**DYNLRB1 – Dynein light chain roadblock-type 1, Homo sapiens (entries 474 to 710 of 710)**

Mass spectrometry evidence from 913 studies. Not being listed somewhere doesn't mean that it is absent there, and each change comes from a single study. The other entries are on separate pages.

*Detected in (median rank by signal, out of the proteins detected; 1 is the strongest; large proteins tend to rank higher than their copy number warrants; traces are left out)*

- colorectal cancer organoids; #2500 of 6200 (3 studies, 860 to 3500)
- Hs 578T cells; #2400 of 5600 (2 studies, 2100 to 2700)
- U-937 cells; #2500 of 5800 (5 studies, 590 to 4500)
- THP-1 macrophages (Homo sapiens with Vaccinia virus); #2800 of 7200 (1 study)
- cultured cancer cells; #3000 of 8300 (1 study)
- skull bone marrow; #2100 of 4300 (1 study)
- CD4+CCR6+ T cells; #2300 of 5000 (1 study)
- pheochromocytoma cells; #2000 of 3600 (1 study)
- HL-60 cells; #2500 of 5700 (3 studies, 2400 to 2700)
- vertebra bone marrow; #2500 of 5400 (1 study)
- colon mucosa; #1900 of 3300 (3 studies, 1400 to 2100)
- RH36 cells; #2200 of 4300 (1 study)
- LS180 cells; #3500 of 11000 (1 study)
- HPAF-II cells; #2400 of 4900 (1 study)
- 1BR3-hTERT cells; #2900 of 7400 (1 study)
- pericytes; #2700 of 6500 (1 study)
- ML-2 cells; #2600 of 5800 (1 study)
- OECM-1 cells; #2800 of 6700 (1 study)
- anus; #1700 of 2600 (1 study)
- BT-549 cells; #2700 of 6100 (2 studies, 2500 to 2800)
- LS1034 cells; #3100 of 7900 (1 study)
- NALM-6 cells; #3100 of 8100 (1 study)
- cartilage chondrocytes; #2000 of 3100 (1 study)
- A549 cells (Homo sapiens with Human adenovirus C serotype 5); #2600 of 5600 (1 study)
- colon; #2400 of 4800 (3 studies, 1500 to 3500)
- kidney tubular epithelial cells; #3400 of 9200 (1 study)
- A549-hACE2 cells; #2900 of 6700 (1 study)
- SD-1 cells; #2700 of 5700 (1 study)
- cerebellum; #2100 of 3300 (1 study)
- LS174T cells; #2800 of 6000 (1 study)
- glioblastoma stem cells; #2100 of 3400 (1 study)
- RERF-LC-KJ cells; #2100 of 3300 (1 study)
- B cells; #2600 of 4900 (2 studies, 1800 to 3300)
- OKF6/TERT1 cells; #2400 of 4100 (1 study)
- LM2 cells; #3200 of 7400 (1 study)
- stem cell-derived cardiomyocyte aggregates; #2300 of 4000 (1 study)
- NT2-D1 cells; #2600 of 4800 (1 study)
- GSC456 glioblastoma stem cells; #3200 of 7000 (1 study)
- CD3+ T cells; #2100 of 3100 (1 study)
- ABC-1 cells; #2200 of 3300 (1 study)
- thymus; #2100 of 3100 (1 study)
- placental villi; #2200 of 3200 (1 study)
- spleen; #2200 of 3200 (1 study)
- fibroblasts (Homo sapiens with Murine respirovirus); #3300 of 7300 (1 study)
- SNU-C5 cells (Homo sapiens with Escherichia coli); #3700 of 9100 (1 study)
- A549-hACE2 cells (Homo sapiens with Severe acute respiratory syndrome coronavirus 2); #3200 of 6700 (1 study)
- hepatocytes; #2700 of 4800 (2 studies, 1900 to 3500)
- DU145 cells; #3100 of 6200 (2 studies, 2300 to 3800)
- SNU-C5 cells; #3500 of 8000 (1 study)
- MDA-MB-231-LM2 cells; #2900 of 5600 (1 study)
- DAOY cells; #3000 of 5900 (2 studies, 1600 to 4400)
- cultured adipocytes; #3000 of 6000 (1 study)
- placental villi (Homo sapiens with Zika virus); #2200 of 3200 (1 study)
- SKM-1 cells; #3100 of 6000 (1 study)
- A431 cells; #3600 of 7900 (3 studies, 740 to 3700)
- olfactory bulb; #2300 of 3300 (1 study)
- iPSC-derived neural cells; #3600 of 8300 (1 study)
- Ewing sarcoma xenograft tumors (Homo sapiens with Mus musculus); #3000 of 5600 (1 study)
- A673 cells; #3200 of 6300 (1 study)
- HEL cells; #3000 of 5500 (1 study)
- sperm; #3000 of 5300 (2 studies, 860 to 5100)
- MDA-MB-468 cells; #3400 of 6700 (3 studies, 2800 to 3900)
- lung adenocarcinoma cells; #3500 of 7100 (2 studies, 3000 to 4000)
- fibroblasts (Homo sapiens with Human betaherpesvirus 5); #3400 of 6900 (1 study)
- MCF7 and T47D cells; #3600 of 7400 (1 study)
- iPSC-derived cardiac cells; #3400 of 6800 (1 study)
- RC-K8 cells; #3700 of 7800 (1 study)
- placenta barrier model; #3500 of 7000 (1 study)
- Huh7 cells (Homo sapiens with SARS coronavirus); #3300 of 6500 (1 study)
- dentate gyrus; #2900 of 4900 (1 study)
- exocrine pancreas parenchyma; #3300 of 5900 (1 study)
- cervical squamous cell carcinoma cells; #3400 of 6300 (1 study)
- iPSC-derived astrocytes (Homo sapiens with JC polyomavirus); #3800 of 7600 (1 study)
- MOLT-4 cells; #3100 of 5000 (1 study)
- patient-derived tumoroids; #3600 of 6600 (1 study)
- anterior lens capsule; #3300 of 5500 (1 study)
- U1 cells (Homo sapiens with Human immunodeficiency virus 1); #3600 of 6400 (1 study)
- iPSC-derived macrophages; #3200 of 5300 (3 studies, 1500 to 3300)
- HPNE cells; #3100 of 4900 (1 study)
- SNU-423 cells; #3600 of 6600 (1 study)
- pancreatic stroma; #3300 of 5300 (1 study)
- astrocytes (Homo sapiens with Severe acute respiratory syndrome coronavirus 2); #3400 of 5600 (1 study)
- pancreatic neuroendocrine neoplasm; #3900 of 7000 (1 study)
- thoracic aorta; #3900 of 6800 (1 study)
- Huh7 cells (Homo sapiens with MERS coronavirus); #4000 of 6900 (1 study)
- Hep3B2.1-7 cells; #4100 of 6600 (1 study)
- MEL202 R625G-DEG cells; #4500 of 7900 (1 study)
- renal proximal tubular epithelial cells; #4400 of 7500 (1 study)
- renal proximal tubular epithelial cells (Homo sapiens with BK polyomavirus); #4500 of 7500 (1 study)
- astrocytes (Homo sapiens with Human immunodeficiency virus 1 with Severe acute respiratory syndrome coronavirus 2); #3900 of 5600 (1 study)
- NCI-H1568 cells; #4400 of 7200 (1 study)
- metastatic pancreatic ductal adenocarcinoma tumor; #4400 of 7000 (1 study)
- HCCLM3 cells; #4000 of 5800 (1 study)
- embryoid bodies; #5300 of 9500 (1 study)
- KM12 cells; #4500 of 6700 (1 study)
- OV231 cells; #4700 of 7200 (1 study)
- N/TERT-1 keratinocytes; #4800 of 6900 (1 study)
- urothelial cells; #5000 of 7500 (1 study)
- KBM-7 cells; #5300 of 7500 (1 study)
- urothelial cells (Homo sapiens with BK polyomavirus); #5300 of 7500 (1 study)
- D283 Med cells; #6400 of 9600 (1 study)

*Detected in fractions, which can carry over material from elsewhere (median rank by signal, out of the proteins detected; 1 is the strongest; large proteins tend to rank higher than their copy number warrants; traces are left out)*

- iPSC-derived motor neurons, synaptosomes; #57 of 3300 (1 study)
- HEK293F cells, cytosol; #280 of 2900 (1 study)
- engineered vascular tissue, soluble extract; #560 of 8100 (1 study)
- seminal plasma, extracellular vesicles; #320 of 2200 (1 study)
- U2OS cells, mitochondrial membranes; #430 of 3600 (1 study)
- cerebral cortex, synaptosomes; #220 of 840 (1 study)
- brain white matter, myelin; #580 of 4600 (1 study)
- fibroblasts, cytosol (Homo sapiens with Murine respirovirus); #770 of 5900 (1 study)
- iPSC-derived astrocytes, extracellular vesicles; #600 of 3600 (1 study)
- fibroblasts, cytosol; #800 of 6100 (1 study)
- iPSC-derived astrocytes, extracellular vesicles (Homo sapiens with JC polyomavirus); #620 of 3600 (1 study)
- iPSC-derived astrocytes, culture medium; #630 of 3100 (1 study)
- IMR-90 cells, soluble fraction; #990 of 7100 (1 study)
- BLaER1 cells, chromatin; #830 of 4800 (1 study)
- engineered vascular tissue, ECM-enriched extract (guanidine); #1100 of 7800 (1 study)
- HEK293 cells, nucleoplasm; #830 of 4000 (1 study)
- SW480 cells, culture medium; #1000 of 5100 (1 study)
- LS1034 cells, culture medium; #1100 of 5700 (1 study)
- spinal cord, synaptoneurosomes; #1100 of 5500 (1 study)
- myotubes, culture medium; #740 of 2500 (1 study)
- neuroblastoma xenograft, plasma membrane; #1000 of 4300 (1 study)
- fetal cortex cerebroids, cellular CHAPS-soluble fraction; #800 of 2700 (1 study)
- foreskin fibroblasts, cytoplasm; #1200 of 5900 (1 study)
- cerebral cortex, microvessels; #1300 of 6100 (1 study)
- hippocampus, lysis buffer extract; #1200 of 4300 (1 study)
- PC-3 cells, membranes; #1300 of 4600 (1 study)
- fibroblasts, organelles (Homo sapiens with Murine respirovirus); #1800 of 6700 (1 study)
- fibroblasts, organelles; #1800 of 6700 (1 study)
- HEK293F cells, cytoplasm; #1700 of 5700 (1 study)
- IMR-90 cells, insoluble fraction; #2000 of 7300 (1 study)

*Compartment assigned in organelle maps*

- cytoplasm; MRC-5 cells, fibroblasts
- nucleus (UniProt gives cytoplasm and cytoskeleton); U2OS cells
- cytosol; NCI-H1975 cells, HFFF2 cells

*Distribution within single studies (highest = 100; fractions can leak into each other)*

- thyroid cancer cells 100, haematopoietic and lymphoid cancer cell lines 76, skin cancer cell lines 58, breast cancer cell lines 53, down to endometrium cancer cell lines 32
- EOL-1 cells 100, RS4;11 cells 96, MM6 cells 95, OCI-AML3 cells 95, down to SKM-1 cells 44
- SK-MEL-3 cells 100, SK-MEL-1 cells 87, G-361 cells 77, SH-4 cells 66, down to A375 cells 44
- vertebra 100, skull 82, pelvis 40
- adipocytes 100, white adipose tissue 49, stromal vascular fraction 40
- RPE1 cells 100, HEK293T cells 56, U2OS cells 54, HCT116 cells 38
- SNU-387 cells 100, PH5CH hepatocytes 86, HLE cells 83, Huh7 cells 73, down to HepG2 cells 41
- NCI-H2030 cells 100, SK-MEL-147 cells 70, BLM cells 69, MCF7 cells 69, down to K562 cells 20
- SW1990 cells 100, Panc 10.05 cells 88, HPAC cells 87, PANC-1 cells 30, down to MIA PaCa-2 cells 21
- SNU-387 cells 100, PH5CH cells 87, HLE cells 83, Huh7 cells 74, down to PH5CH-LTm cells 34
- SH-SY5Y cells 100, NLF cells 42, NBL-S cells 34
- KURAMOCHI cells 100, SK-OV-3 cells 80, OVSAHO cells 78, ES-2 cells 55, down to JHOC-5 cells 32
- fractions of MDA-MB-231 cells: large extracellular vesicles 100, blebbisomes 61, motile vesicles 45, small extracellular vesicles 15

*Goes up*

- human A673 Ewing sarcoma cells; 3D culture vs 2D adherent culture, control shGFP cells: 1.4-fold (n=3)
- chromatin fraction of human BLaER1 cells; 24 h after induction vs uninduced, both DMSO vehicle: 1.6-fold (n=3)
- human Calu-3 cells; SARS-CoV-2 infection (24 h) vs mock: 1.8-fold (n=3)
- engineered cardiac microtissues from human embryonic stem cell-derived cardiomyocytes and fibroblasts; hESC-macrophage engraftment vs no macrophages, day 3: 1.7-fold (n=7)
- human cerebral organoids derived from stem cells; day 43 vs day 0 of differentiation: 1.6-fold (n=4)
- human cerebral organoids derived from stem cells; day 70 vs day 0 of differentiation: 1.9-fold (n=4)
- human cerebral organoids derived from stem cells; day 120 vs day 0 of differentiation: 1.9-fold (n=4)
- human neocortex-derived neuroepithelial stem cell cultures; 90 days of differentiation vs undifferentiated stem cells: 2.3-fold (n=3)
- human HAP1 cells; IFNα2a vs untreated, in USP18 knockout: 1.5-fold (n=3)
- NP-40-insoluble fraction of human IMR90 lung fibroblasts; replicative senescent vs proliferative: 1.6-fold (n=4)
- proliferative early-passage human IMR90 lung fibroblasts; Inflachromene (5 days) vs untreated: 2.3-fold (n=3)
- H9 human embryonic stem cells differentiating into induced neurons by NGN2 induction; day 8 vs day 0 of neuronal differentiation: 1.4-fold (n=2)
- H9 human embryonic stem cells differentiating into induced neurons by NGN2 induction; day 10 vs day 0 of neuronal differentiation: 1.6-fold (n=2)
- H9 human embryonic stem cells differentiating into induced neurons by NGN2 induction; day 12 vs day 0 of neuronal differentiation: 1.8-fold (n=2)
- human iPSC-derived NGN2-induced glial-free excitatory neurons (igNeurons) differentiated from iPSCs; 9 days of differentiation vs undifferentiated iPSCs: 2.6-fold (n=3)
- human iPSC-derived NGN2-induced glial-free excitatory neurons (igNeurons) differentiated from iPSCs; day 40 neurons vs undifferentiated iPSCs: 2.7-fold (n=3)
- human iPSC-derived cells carrying doxycycline-inducible NGN2, cultured feeder-free; day 7 of neuronal induction vs undifferentiated iPSCs: 2.9-fold (n=3)
- human iPSC-derived cells carrying doxycycline-inducible NGN2, cultured feeder-free; day 14 of neuronal induction vs undifferentiated iPSCs: 2.1-fold (n=3)
- human iPSC-derived cardiomyocytes; day 60 vs day 5 of maturation, wild type: 2.4-fold (n=3)
- human KOLF2.1J iPSCs differentiated into neurons in culture; day 7 of neuronal differentiation vs undifferentiated iPSCs: 2.2-fold (n=5)
- human KOLF2.1J iPSCs differentiated into neurons in culture; day 10 of neuronal differentiation vs undifferentiated iPSCs: 3.5-fold (n=5)
- human KOLF2.1J iPSCs differentiated into neurons in culture; day 14 of neuronal differentiation vs undifferentiated iPSCs: 3.9-fold (n=5)
- human KOLF2.1J iPSCs differentiated into neurons in culture; day 21 of neuronal differentiation vs undifferentiated iPSCs: 3.5-fold (n=5)
- human KOLF2.1J iPSCs differentiated into neurons in culture; day 28 of neuronal differentiation vs undifferentiated iPSCs: 3.2-fold (n=5)
- human NGN3-inducible iPSC-derived neurons (NGN3m line) differentiated in culture; day 3 vs day 0 of doxycycline-induced NGN3 differentiation: 1.6-fold (n=3)
- human NGN3-inducible iPSC-derived neurons (NGN3m line) differentiated in culture; day 5 vs day 0 of doxycycline-induced NGN3 differentiation: 3.2-fold (n=3)
- human NGN3-inducible iPSC-derived neurons (NGN3m line) differentiated in culture; day 5 vs day 3 of doxycycline-induced NGN3 differentiation: 1.9-fold (n=3)
- human LUHMES cells differentiated towards neurons in culture; day 15 of differentiation vs day 0, wild type: 2.9-fold (n=3)
- human MCF7 breast cancer cells; long-term estrogen-deprived (LTED) cells in their own estrogen-free medium vs parental cells in normal medium: 1.5-fold (n=3)
- human MDA-MB-231 triple-negative breast cancer cells; cisplatin-resistant vs cisplatin-sensitive: 3.5-fold (n=3)
- WHO grade I meningioma tumour tissue from patients; formalin-fixed paraffin-embedded vs fresh frozen preservation: 2.1-fold (n=8)
- primary human myotubes differentiated in culture from skeletal muscle myoblasts in serum-free medium; IGF1 supplementation vs none, day 5 of differentiation: 1.7-fold (n=4)
- primary human myotubes differentiated in culture from skeletal muscle myoblasts in serum-free medium; IGF1 supplementation vs none, day 8 of differentiation: 1.6-fold (n=4)
- human ReNcell neural stem cells differentiated into neurons; day 8 vs day 0 of neuronal induction, 2D culture: 1.3-fold (n=2)
- human RPE1 cells arrested in G1 with palbociclib; palbociclib alone (enlarged) vs palbociclib plus Torin1 for 6 days: 1.3-fold (n=3)
- human RPE1 cells arrested in G1 with palbociclib; enlarged cells vs contact-inhibited cells, both in palbociclib for 6 days: 1.3-fold (n=3)
- human SUM159 breast cancer cells; MZ1-resistant vs parental: 1.8-fold (n=4)

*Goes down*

- BRAF-inhibitor-resistant human A375R melanoma cells selected with PLX4032; CR-1-31-B (10 nM, 36 h) vs DMSO: 1.6-fold (n=4)
- primary human brain astrocytes cultured from healthy cortical tissue; HIV-1 and SARS-CoV-2 co-infection vs mock: 1.5-fold (n=3)
- pan-cytokeratin-positive keratinocytes laser-microdissected from FFPE skin biopsies of people; toxic epidermal necrolysis vs healthy skin: 1.5-fold (n=5)
- human HEK293T cells; ATP5PD knockout vs wild type: 2.1-fold (n=3)
- human HMC3 microglial cells; narciclasine (24 h) vs DMSO: 2.2-fold (n=3)
- human HMC3 microglial cells; Torin2 (24 h) vs DMSO: 1.7-fold (n=3)
- day-12 induced neurons derived from human H9 embryonic stem cells; FAM134A/B/C, TEX264 and CCPG1 quintuple knockout vs wild type: 1.4-fold (n=3)
- human induced pluripotent stem cells 201B7 vs human dermal fibroblasts HDF1388 in culture; iPSC 201B7 vs parental dermal fibroblasts: 3.6-fold (n=3)
- infrarenal abdominal aorta tissue from human adults; aneurysm tissue without thrombus vs control aorta: 2.2-fold (n=5)
- decellularized extracellular matrix deposited by iPSC-derived cardiac fibroblasts; pro-fibrotic conditions (no bFGF, higher seeding density) vs control (bFGF): 3.2-fold (n=3)
- human Ff-I01 iPSCs differentiated into hepatocyte-like cells in 2D culture; day 7 of differentiation vs day 0 iPSCs: 2.1-fold (n=3)
- human Ff-I01 iPSCs differentiated into hepatocyte-like cells in 2D culture; day 9 of differentiation vs day 0 iPSCs: 1.4-fold (n=3)
- human Ff-I01 iPSCs differentiated into hepatocyte-like cells in 2D culture; day 11 of differentiation vs day 0 iPSCs: 1.3-fold (n=3)
- human Ff-I01 iPSCs differentiated into hepatocyte-like cells in 2D culture; day 13 of differentiation vs day 0 iPSCs: 1.5-fold (n=3)
- human Ff-I01 iPSCs differentiated into hepatocyte-like cells in 2D culture; day 17 of differentiation vs day 0 iPSCs: 2.4-fold (n=2)
- human K029A melanoma cells; chronic BRAF-inhibitor resistant vs parental, both DMSO-treated: 1.7-fold (n=3)
- human LNCaP prostate cancer cells vs human RWPE-1 benign prostate epithelial cells; LNCaP prostate cancer cells vs benign RWPE-1 cells, both in MEM: 1.5-fold (n=3)
- human MCF-7 breast cancer cells FACS-sorted from 3D spheroids; co-culture with neural progenitor cells vs spheroids alone: 1.4-fold (n=4)
- human PaTu-8902 pancreatic cancer cells; 500 nM brequinar (7 days) vs DMSO: 1.4-fold (n=3)
- human ReNcell neural stem cells differentiated into neurons; day 18 vs day 0 of neuronal induction, 3D culture: 1.4-fold (n=2)
- skin tape strips from adults with moderate-to-severe atopic dermatitis, abrocitinib arm; abrocitinib 4 weeks vs before treatment, lesional skin: 2.1-fold (n=11)
- PMA-differentiated human THP-1 macrophages; MVA infection (12 h) vs mock-infected (12 h): 1.4-fold (n=2)
- PMA-differentiated human THP-1 macrophages; MVA infection with cytosine arabinoside (12 h) vs mock-infected (12 h): 1.3-fold (n=2)

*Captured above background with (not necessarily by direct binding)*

- pull-downs with NeutrAvidin beads from lysates of human bone marrow stromal cells; heparin pull-down vs biotin alone: quantified only in heparin (n=5)
- anti-Flag pull-downs from human HEK293T cells; Flag-p62 pull-down vs empty vector pull-down: 5.2-fold (n=3)
- human L3.6pl pancreatic cancer cells; 3D spheroids (tumor-initiating cell enriched) vs 2D culture: 1.4-fold (n=2)
- streptavidin pull-downs of biotinylated proteins from human MRC-5/hTERT lung fibroblasts expressing TurboID fusions; STAT1-TurboID vs TurboID-GFP, no IFN-α2: quantified only in STAT1 0 min (n=3)
- streptavidin pull-downs of biotinylated proteins from human MRC-5/hTERT lung fibroblasts expressing TurboID fusions; STAT1-TurboID vs TurboID-GFP, both with IFN-α2 for 20 min: quantified only in STAT1 20 min (n=3)
- streptavidin pull-downs from patient-derived glioblastoma culture U3017MG; surface-biotinylated capture vs control capture, hypoxia: quantified only in Surface hypoxia (n=3)
- anti-ITM2B immunoprecipitates from post-mortem human retina; mouse anti-ITM2B pull-down vs mouse IgG control: 2.4-fold (n=3, technical repeats)
- anti-GFP pull-downs from human hTERT-RPE1 WDR34-knockout cells stably expressing GFP-tagged proteins; GFP-WDR34 full-length pull-down vs GFP alone: 15-fold (n=2)
- anti-GFP pull-downs from human hTERT-RPE1 WDR34-knockout cells stably expressing GFP-tagged proteins; GFP-WDR34-Q158* pull-down vs GFP alone: 13-fold (n=2)
- GFP-trap pull-downs from human RPE1 WDR34-knockout cells stably expressing GFP-tagged proteins, after DSP cross-linking; GFP-WDR34 wild type pull-down vs GFP alone: 43-fold (n=3)
- GFP-Trap pull-downs from human RPE1 WDR34 knockout cells stably expressing GFP-tagged proteins; GFP-WDR34 wild type pull-down vs GFP alone: 31-fold (n=2)

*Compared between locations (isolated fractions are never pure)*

- Homo sapiens; primary adipocytes vs stromal vascular fraction: 2.5-fold higher (n=7)
- extracellular vesicles isolated by density gradient from postmortem brain tissue of individuals with Alzheimer's disease; density fraction 7 (mitochondria-enriched EVs) vs fraction 4 (endo-lysosomal-enriched EVs): 1.5-fold lower (n=8)
- washed milk fat globules from human breast milk; milk fat globule membrane fraction vs intact milk fat globules: 3-fold higher (n=12)
- Homo sapiens CD4+ T cells; nucleus vs cytosol, resting cells: 4.7-fold lower (n=3)
- Homo sapiens CD4+ T cells; membrane/organelle fraction vs cytosol, resting cells: 3.4-fold lower (n=3)
- cortical brain tissue of healthy adult humans; isolated cerebral vessels vs bulk cortical tissue: 2.3-fold lower (n=4)
- laser-capture microdissected formalin-fixed lung tissue from humans; fibroblastic foci vs IPF alveoli: 1.9-fold lower (n=12)
- Homo sapiens foreskin fibroblasts; nuclear vs cytoplasmic fraction, mock-infected: 3.6-fold lower (n=3)
- Homo sapiens HEK293F cells; nuclear fraction vs cytoplasmic fraction: 2.8-fold lower (n=4)
- Homo sapiens; HepG2 cells vs PH5CH hepatocytes: 2.1-fold lower (n=3)
- Homo sapiens; KURAMOCHI vs NIHOVCAR3 cells: 2-fold higher (n=6)
- Homo sapiens; KURAMOCHI vs CAOV3 cells: 2.6-fold higher (n=6)
- extracellular vesicles from human MDA-MB-231 breast cancer cells; MoVes vs small EVs: 2.9-fold higher (n=3)
- human neural stem cells; nucleus vs whole cell input: 1.8-fold lower (n=4)
- human neural stem cells; nucleus vs cytosol: 2-fold lower (n=4)
- Homo sapiens; hSYN1::dTomato+ neurons vs SOX2::EGFP+ progenitors at day 40: 1.5-fold higher (n=3)
- Homo sapiens; hSYN1::dTomato+ neurons vs SOX2::EGFP+ progenitors at day 60: 1.3-fold higher (n=3)
- Homo sapiens; skull vs pelvis: 2-fold higher (n=15)

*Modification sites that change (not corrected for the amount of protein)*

- K9 ubiquitination (GlyGly-Lys) (Q9NP97): human A549-ACE2 cells; SARS-CoV-2 infection (24 h) vs mock: 2.9-fold lower (n=4)